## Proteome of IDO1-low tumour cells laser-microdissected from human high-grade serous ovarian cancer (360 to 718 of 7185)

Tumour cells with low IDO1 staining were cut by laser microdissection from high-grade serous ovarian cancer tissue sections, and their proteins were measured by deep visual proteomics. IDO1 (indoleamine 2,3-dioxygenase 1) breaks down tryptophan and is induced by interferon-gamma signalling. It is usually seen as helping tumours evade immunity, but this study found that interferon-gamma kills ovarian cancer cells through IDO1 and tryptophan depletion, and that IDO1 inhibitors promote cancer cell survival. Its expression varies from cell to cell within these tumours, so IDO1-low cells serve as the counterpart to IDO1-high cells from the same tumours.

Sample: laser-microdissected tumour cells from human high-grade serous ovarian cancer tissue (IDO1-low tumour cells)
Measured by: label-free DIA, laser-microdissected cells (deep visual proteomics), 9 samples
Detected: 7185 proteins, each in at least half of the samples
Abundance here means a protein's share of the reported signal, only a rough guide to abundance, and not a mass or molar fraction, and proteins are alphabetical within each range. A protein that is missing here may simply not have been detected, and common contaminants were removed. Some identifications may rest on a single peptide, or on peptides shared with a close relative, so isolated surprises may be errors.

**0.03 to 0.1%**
gene name,name
ACADM,"Medium-chain specific acyl-CoA dehydrogenase, mitochondrial"
ACLY,ATP-citrate synthase
ACO2,"Aconitate hydratase, mitochondrial"
ACP1,Low molecular weight phosphotyrosine protein phosphatase
ACTR2,Actin-related protein 2
ADAR,Double-stranded RNA-specific adenosine deaminase
ADH5,Alcohol dehydrogenase class-3
AFG2B,ATPase family gene 2 protein homolog B
AIFM1,"Apoptosis-inducing factor 1, mitochondrial"
AK3,"GTP:AMP phosphotransferase AK3, mitochondrial"
ALDH18A1,Delta-1-pyrroline-5-carboxylate synthase
ALDH3A2,Aldehyde dehydrogenase family 3 member A2
ALDH7A1,Alpha-aminoadipic semialdehyde dehydrogenase
ANP32B,Acidic leucine-rich nuclear phosphoprotein 32 family member B
ANXA11,Annexin A11
ANXA3,Annexin A3
ANXA4,Annexin A4
APRT,Adenine phosphoribosyltransferase
ARF3/ARF1,ADP-ribosylation factor 3
ARF5,ADP-ribosylation factor 5
ARG1,Arginase-1
ARGLU1,Arginine and glutamate-rich protein 1
ATIC,Bifunctional purine biosynthesis protein ATIC
ATP5F1D,"ATP synthase F(1) complex subunit delta, mitochondrial"
ATP5PD,"ATP synthase peripheral stalk subunit d, mitochondrial"
ATP5PO,"ATP synthase peripheral stalk subunit OSCP, mitochondrial"
BBOX1,Gamma-butyrobetaine dioxygenase
BLMH,Bleomycin hydrolase
BSG,Basigin
BUB3,Mitotic checkpoint protein BUB3
CALM1/CALM2/CALM3,Calmodulin-1
CALU,Calumenin
CAPN1,Calpain-1 catalytic subunit
CAPZB,F-actin-capping protein subunit beta
CARHSP1,Calcium-regulated heat-stable protein 1
CBR1,Carbonyl reductase [NADPH] 1
CCAR2,Cell cycle and apoptosis regulator protein 2
CCT4,T-complex protein 1 subunit delta
CCT5,T-complex protein 1 subunit epsilon
CLDN3,Claudin-3
CLTA,Clathrin light chain A
CLTC,Clathrin heavy chain 1
COL1A1,Collagen alpha-1(I) chain
COPA,Coatomer subunit alpha
COX4I1,"Cytochrome c oxidase subunit 4 isoform 1, mitochondrial"
COX5A,"Cytochrome c oxidase subunit 5A, mitochondrial"
COX5B,"Cytochrome c oxidase subunit 5B, mitochondrial"
CPNE1,Copine-1
CPSF6,Cleavage and polyadenylation specificity factor subunit 6
CREBRF,CREB3 regulatory factor
CRIP2,Cysteine-rich protein 2
CSE1L,Exportin-2
CSTB,Cystatin-B
CUTA,Protein CutA
CYCS,Cytochrome c
DARS1,"Aspartate--tRNA ligase, cytoplasmic"
DAZAP1,DAZ-associated protein 1
DDX1,ATP-dependent RNA helicase DDX1
DDX21,Nucleolar RNA helicase 2
DDX5,Probable ATP-dependent RNA helicase DDX5
DHX15,ATP-dependent RNA helicase DHX15
DLST,"Dihydrolipoyllysine-residue succinyltransferase component of 2-oxoglutarate dehydrogenase complex, mitochondrial"
DNAJC7,DnaJ homolog subfamily C member 7
ECI1,"Enoyl-CoA delta isomerase 1, mitochondrial"
EIF4A2,Eukaryotic initiation factor 4A-II
EIF4B,Eukaryotic translation initiation factor 4B
EPHX1,Epoxide hydrolase 1
ERH,Enhancer of rudimentary homolog
ERP29,Endoplasmic reticulum resident protein 29
ERP44,Endoplasmic reticulum resident protein 44
ETFB,Electron transfer flavoprotein subunit beta
FKBP1A,Peptidyl-prolyl cis-trans isomerase FKBP1A
FLNB,Filamin-B
FXR1,RNA-binding protein FXR1
GLOD4,Glyoxalase domain-containing protein 4
GNB1/GNB2,Guanine nucleotide-binding protein G(I)/G(S)/G(T) subunit beta-1
GNG5,Guanine nucleotide-binding protein G(I)/G(S)/G(O) subunit gamma-5
GOT2,"Aspartate aminotransferase, mitochondrial"
GPD2,"Glycerol-3-phosphate dehydrogenase, mitochondrial"
HADHA,"Trifunctional enzyme subunit alpha, mitochondrial"
HK1,Hexokinase-1
HMGA1,High mobility group protein HMG-I/HMG-Y
HNRNPH1,Heterogeneous nuclear ribonucleoprotein H
HNRNPH3,Heterogeneous nuclear ribonucleoprotein H3
HP,Haptoglobin
HSPA4,Heat shock 70 kDa protein 4
HYOU1,Hypoxia up-regulated protein 1
IMMT,MICOS complex subunit MIC60
IQGAP1,Ras GTPase-activating-like protein IQGAP1
ISYNA1,Inositol-3-phosphate synthase 1
JUP,Junction plakoglobin
KCNK1,"Isoform of O00180, Potassium channel subfamily K member 1"
LAMP1,Lysosome-associated membrane glycoprotein 1
LANCL1,Glutathione S-transferase LANCL1
LAP3,Cytosol aminopeptidase
LASP1,LIM and SH3 domain protein 1
LCP1,Plastin-2
LGALS3,Galectin-3
LMAN1,Protein ERGIC-53
LMNB2,Lamin-B2
LRBA,Lipopolysaccharide-responsive and beige-like anchor protein
LSM8,U6 snRNA-associated Sm-like protein LSm8
MAP4,Microtubule-associated protein 4
MARCKSL1,MARCKS-related protein
MAT2A,S-adenosylmethionine synthase isoform type-2
MCM5,DNA replication licensing factor MCM5
MRPS16,Small ribosomal subunit protein bS16m
MVP,Major vault protein
NAMPT,Nicotinamide phosphoribosyltransferase
NASP,Nuclear autoantigenic sperm protein
NAXE,NAD(P)H-hydrate epimerase
NDUFA8,NADH dehydrogenase [ubiquinone] 1 alpha subcomplex subunit 8
NDUFC2,NADH dehydrogenase [ubiquinone] 1 subunit C2
NEDD8,Ubiquitin-like protein NEDD8
NFIC,Nuclear factor 1 C-type
NNT,"NAD(P) transhydrogenase, mitochondrial"
NOLC1,Nucleolar and coiled-body phosphoprotein 1
PA2G4,Proliferation-associated protein 2G4
PABPN1/BCL2L2,Polyadenylate-binding protein 2
PCMT1,Protein-L-isoaspartate(D-aspartate) O-methyltransferase
PDAP1,28 kDa heat- and acid-stable phosphoprotein
PDHA1,"Pyruvate dehydrogenase E1 component subunit alpha, somatic form, mitochondrial"
PFN2,Profilin-2
PML,Protein PML
PRAF2,PRA1 family protein 2
PRDX3,"Thioredoxin-dependent peroxide reductase, mitochondrial"
PRPF19,Pre-mRNA-processing factor 19
PRPF8,Pre-mRNA-processing-splicing factor 8
PSMA2,Proteasome subunit alpha type-2
PSMA7,Proteasome subunit alpha type-7
PSMC1,26S proteasome regulatory subunit 4
PSPC1,Paraspeckle component 1
PTGES3,Prostaglandin E synthase 3
PTGS1,Prostaglandin G/H synthase 1
PTMS,Parathymosin
RAB11B,Ras-related protein Rab-11B
RAB2A,Ras-related protein Rab-2A
RAB6A,Ras-related protein Rab-6A
RAP1B,Ras-related protein Rap-1b
RBM39,RNA-binding protein 39
RBP1,Retinol-binding protein 1
RCN1,Reticulocalbin-1
RNH1,Ribonuclease inhibitor
RNPEP,Aminopeptidase B
RPL18A,Large ribosomal subunit protein eL20
RPL24,Large ribosomal subunit protein eL24
RPL28,Large ribosomal subunit protein eL28
RPL29,Large ribosomal subunit protein eL29
RPL3,Large ribosomal subunit protein uL3
RPL30,Large ribosomal subunit protein eL30
RPL31,Large ribosomal subunit protein eL31
RPL38,Large ribosomal subunit protein eL38
RPN2,Dolichyl-diphosphooligosaccharide--protein glycosyltransferase subunit 2
RPRD1B,Regulation of nuclear pre-mRNA domain-containing protein 1B
RPS10,Small ribosomal subunit protein eS10
RPS19,Small ribosomal subunit protein eS19
RPS20,Small ribosomal subunit protein uS10
RPS28,Small ribosomal subunit protein eS28
RPS7,Small ribosomal subunit protein eS7
RSL1D1,Ribosomal L1 domain-containing protein 1
RTCB,RNA-splicing ligase RtcB homolog
S100A9,Protein S100-A9
SEC22B,Vesicle-trafficking protein SEC22b
SENP1,Sentrin-specific protease 1
SEPTIN9,Septin-9
SERPINB6,Serpin B6
SF3A1,Splicing factor 3A subunit 1
SF3B2,Splicing factor 3B subunit 2
SF3B3,Splicing factor 3B subunit 3
SHMT2,"Serine hydroxymethyltransferase, mitochondrial"
SLC2A1,"Solute carrier family 2, facilitated glucose transporter member 1"
SMAP1,Stromal membrane-associated protein 1
SND1,Staphylococcal nuclease domain-containing protein 1
SNRNP200,U5 small nuclear ribonucleoprotein 200 kDa helicase
SNRPD1,Small nuclear ribonucleoprotein Sm D1
SNRPE,Small nuclear ribonucleoprotein E
SOD1,Superoxide dismutase [Cu-Zn]
SOD2,"Superoxide dismutase [Mn], mitochondrial"
SPON1,Spondin-1
SPTAN1,"Spectrin alpha chain, non-erythrocytic 1"
SPTBN1,"Spectrin beta chain, non-erythrocytic 1"
SRP14,Signal recognition particle 14 kDa protein
SRRM2,Serine/arginine repetitive matrix protein 2
SRSF9,Serine/arginine-rich splicing factor 9
SSR1,Translocon-associated protein subunit alpha
STXBP5,Syntaxin-binding protein 5
SYPL1,Synaptophysin-like protein 1
THRAP3,Thyroid hormone receptor-associated protein 3
TIAL1,Nucleolysin TIAR
TMED10,Transmembrane emp24 domain-containing protein 10
TMPO,"Lamina-associated polypeptide 2, isoform alpha"
TUBB6,Tubulin beta-6 chain
TXNRD1,"Thioredoxin reductase 1, cytoplasmic"
U2AF1,Splicing factor U2AF 35 kDa subunit
UBE2I,SUMO-conjugating enzyme UBC9
UQCRFS1,"Cytochrome b-c1 complex subunit Rieske, mitochondrial"
URB1,Nucleolar pre-ribosomal-associated protein 1
USP5,Ubiquitin carboxyl-terminal hydrolase 5
VCL,Vinculin
VDAC1,Non-selective voltage-gated ion channel VDAC1
VDAC2,Non-selective voltage-gated ion channel VDAC2
WDR18,WD repeat-containing protein 18
WDR77,Methylosome protein WDR77
XRN2,5'-3' exoribonuclease 2
YBX1,Y-box-binding protein 1

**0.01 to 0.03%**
gene,protein
ACAA2,"3-ketoacyl-CoA thiolase, mitochondrial"
ACIN1,Apoptotic chromatin condensation inducer in the nucleus
ACTR1B,Beta-centractin
ALDH9A1,4-trimethylaminobutyraldehyde dehydrogenase
APOA1,Apolipoprotein A-I
APOC3,Apolipoprotein C-III
ARHGDIA,Rho GDP-dissociation inhibitor 1
ARL6IP5,PRA1 family protein 3
ATP2A2,Sarcoplasmic/endoplasmic reticulum calcium ATPase 2
ATP2B4,Plasma membrane calcium-transporting ATPase 4
ATP5PB,"ATP synthase peripheral stalk subunit b, mitochondrial"
AZGP1,Zinc-alpha-2-glycoprotein
BLVRA,Biliverdin reductase A
BTF3L4,Transcription factor BTF3 homolog 4
CAPNS1,Calpain small subunit 1
CCDC6,Coiled-coil domain-containing protein 6
CCT2,T-complex protein 1 subunit beta
CCT6A,T-complex protein 1 subunit zeta
CCT7,T-complex protein 1 subunit eta
CHCHD2P9/CHCHD2,"Putative coiled-coil-helix-coiled-coil-helix domain-containing protein CHCHD2P9, mitochondrial"
CHD4,Chromodomain-helicase-DNA-binding protein 4
CNN3,Calponin-3
CNP,"2',3'-cyclic-nucleotide 3'-phosphodiesterase"
COX6B1,Cytochrome c oxidase subunit 6B1
CPSF7,Cleavage and polyadenylation specificity factor subunit 7
CRYZ,Quinone oxidoreductase
CSRP1,Cysteine and glycine-rich protein 1
CSTF2,Cleavage stimulation factor subunit 2
CTBP1,C-terminal-binding protein 1
CTNNA1,Catenin alpha-1
CTNND1,Catenin delta-1
CTTN,Src substrate cortactin
CUL4A,Cullin-4A
CYB5R3,NADH-cytochrome b5 reductase 3
DDAH2,Putative hydrolase DDAH2
DEK,Protein DEK
DKC1,H/ACA ribonucleoprotein complex subunit DKC1
DNPH1,5-hydroxymethyl-dUMP N-hydrolase
DPP3,Dipeptidyl peptidase 3
DTYMK,Thymidylate kinase
DYNC1H1,Cytoplasmic dynein 1 heavy chain 1
EIF3C,Eukaryotic translation initiation factor 3 subunit C
EIF3E,Eukaryotic translation initiation factor 3 subunit E
EIF3H,Eukaryotic translation initiation factor 3 subunit H
EMD,Emerin
ERLIN2,Erlin-2
FASN,Fatty acid synthase
FKBP2,Peptidyl-prolyl cis-trans isomerase FKBP2
FKBP3,Peptidyl-prolyl cis-trans isomerase FKBP3
FTH1,Ferritin heavy chain
GAR1,H/ACA ribonucleoprotein complex subunit 1
GART,Trifunctional purine biosynthetic protein adenosine-3
GATAD2A,Transcriptional repressor p66-alpha
GLUD1,"Glutamate dehydrogenase 1, mitochondrial"
GOLGA2,Golgin subfamily A member 2
GORASP2,Golgi reassembly-stacking protein 2
GSR,"Glutathione reductase, mitochondrial"
H1-10,Histone H1.10
HDLBP,Vigilin
HMGB2,High mobility group protein B2
HMGB3,High mobility group protein B3
HNRNPUL1,Heterogeneous nuclear ribonucleoprotein U-like protein 1
HPX,Hemopexin
HSD17B10,3-hydroxyacyl-CoA dehydrogenase type-2
HSD17B4,Peroxisomal multifunctional enzyme type 2
IARS1,"Isoleucine--tRNA ligase, cytoplasmic"
IRF2BPL,Probable E3 ubiquitin-protein ligase IRF2BPL
KANK3,KN motif and ankyrin repeat domain-containing protein 3
KLHL14,Kelch-like protein 14
KPNB1,Importin subunit beta-1
LIN7C,Protein lin-7 homolog C
LSM3,U6 snRNA-associated Sm-like protein LSm3
LUC7L2,Putative RNA-binding protein Luc7-like 2
LYZ,Lysozyme C
MAGOH,Protein mago nashi homolog
MAT2B,Methionine adenosyltransferase 2 subunit beta
MCTS1,Malignant T-cell-amplified sequence 1
MLEC,Malectin
MOGS,Mannosyl-oligosaccharide glucosidase
MYL9,Myosin regulatory light polypeptide 9
NACA,"Nascent polypeptide-associated complex subunit alpha, muscle-specific form"
NAP1L4,Nucleosome assembly protein 1-like 4
NARS1,"Asparagine--tRNA ligase, cytoplasmic"
NBAS,NBAS subunit of NRZ tethering complex
NHERF1,Na(+)/H(+) exchange regulatory cofactor NHE-RF1
NIPSNAP1,Protein NipSnap homolog 1
NIPSNAP2,Protein NipSnap homolog 2
NME2,Nucleoside diphosphate kinase B
NPEPPS,Puromycin-sensitive aminopeptidase
NSFL1C,NSFL1 cofactor p47
NUDT21,Cleavage and polyadenylation specificity factor subunit 5
NUP205,Nuclear pore complex protein Nup205
PAICS,Bifunctional phosphoribosylaminoimidazole carboxylase/phosphoribosylaminoimidazole succinocarboxamide synthetase
PDCD4,Programmed cell death protein 4
PDCD6,Programmed cell death protein 6
PDLIM1,PDZ and LIM domain protein 1
PGM1,Phosphoglucomutase-1
PKN1,Serine/threonine-protein kinase N1
PKP3,Plakophilin-3
PLIN3,Perilipin-3
PNN,Pinin
PPM1G,Protein phosphatase 1G
PPP2CB,Serine/threonine-protein phosphatase 2A catalytic subunit beta isoform
PPP2R1A,Serine/threonine-protein phosphatase 2A 65 kDa regulatory subunit A alpha isoform
PRDX4,Peroxiredoxin-4
PRMT1,Protein arginine N-methyltransferase 1
PSMA3,Proteasome subunit alpha type-3
PSMA4,Proteasome subunit alpha type-4
PSMB1,Proteasome subunit beta type-1
PSMB4,Proteasome subunit beta type-4
PSMB6,Proteasome subunit beta type-6
PSMC2,26S proteasome regulatory subunit 7
PSMD13,26S proteasome non-ATPase regulatory subunit 13
PSME2,Proteasome activator complex subunit 2
PYGB,"Glycogen phosphorylase, brain form"
RAB5B,Ras-related protein Rab-5B
RAB5C,Ras-related protein Rab-5C
RAD23B,UV excision repair protein RAD23 homolog B
RANBP1,Ran-specific GTPase-activating protein
RARS1,"Arginine--tRNA ligase, cytoplasmic"
RBBP4,Histone-binding protein RBBP4
RPL11,Large ribosomal subunit protein uL5
RPL21,Large ribosomal subunit protein eL21
RPL32,Large ribosomal subunit protein eL32
RPL5,Large ribosomal subunit protein uL18
RPS15,Small ribosomal subunit protein uS19
RRBP1,Ribosome-binding protein 1
S100A13,Protein S100-A13
SAP18,Histone deacetylase complex subunit SAP18
SCARB2,Lysosome membrane protein 2
SCRIB,Protein scribble homolog
SDHA,"Succinate dehydrogenase [ubiquinone] flavoprotein subunit, mitochondrial"
SEC61A1,Protein transport protein Sec61 subunit alpha isoform 1
SERPINH1,Serpin H1
SNW1,SNW domain-containing protein 1
SON,Protein SON
SORD,Sorbitol dehydrogenase
ST13,Hsc70-interacting protein
STMN2,Stathmin-2
SUPT5H,Transcription elongation factor SPT5
SYNCRIP,Heterogeneous nuclear ribonucleoprotein Q
TAPBP,Tapasin
TBCE,Tubulin-specific chaperone E
TCEA1,Transcription elongation factor A protein 1
TFAM,"Transcription factor A, mitochondrial"
TLN1,Talin-1
TRAM1,Translocating chain-associated membrane protein 1
TRAP1,"Heat shock protein 75 kDa, mitochondrial"
TST,Thiosulfate sulfurtransferase
VARS1,Valine--tRNA ligase
VPS26A,Vacuolar protein sorting-associated protein 26A
VPS35,Vacuolar protein sorting-associated protein 35
XPO1,Exportin-1
YBX3,Y-box-binding protein 3